Cyp2c38 – Cytochrome P450 2C38 in Mus musculus

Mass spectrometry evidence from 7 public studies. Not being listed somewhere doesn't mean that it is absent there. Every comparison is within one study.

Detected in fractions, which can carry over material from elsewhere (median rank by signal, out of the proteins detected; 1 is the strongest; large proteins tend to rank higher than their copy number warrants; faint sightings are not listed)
liver, nuclear extract: rank 540 of 6500 (1 study)

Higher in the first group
C26 tumour-bearing cachexia vs PBS control, both vehicle-treated — liver of adult male CD2F1 mice — 1.9x (n=4)

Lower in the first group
CDAHFD vs regular chow — liver of mice — 1.9x (n=6)
hepatocyte Tsc1 knockout vs wild type — livers of adult female mice after 24 h fasting — 2.5x (n=4)
hepatocyte Tsc1 knockout with RagA GTP vs wild type — livers of adult female mice after 24 h fasting — 2.5x (n=4)
advanced NASH (fibrotic) vs normal — liver of mice — 2.4x (n=8)
liver-specific Lonp1 knockout vs wild type — liver of mice — 3.1x (n=3)
high-fat diet vs normal chow diet — liver of mice — 1.5x (n=8)

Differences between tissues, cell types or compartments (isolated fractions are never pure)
kidney vs liver, ZT4 — Mus musculus nuclear extract — quantified only in Liver ZT4 (n=3)
kidney vs liver, ZT7 — Mus musculus nuclear extract — quantified only in Liver ZT7 (n=3)
kidney vs liver, ZT10 — Mus musculus nuclear extract — quantified only in Liver ZT10 (n=3)
lung vs liver, ZT7 — Mus musculus nuclear extract — quantified only in Liver ZT7 (n=3)
lung vs liver, ZT10 — Mus musculus nuclear extract — quantified only in Liver ZT10 (n=3)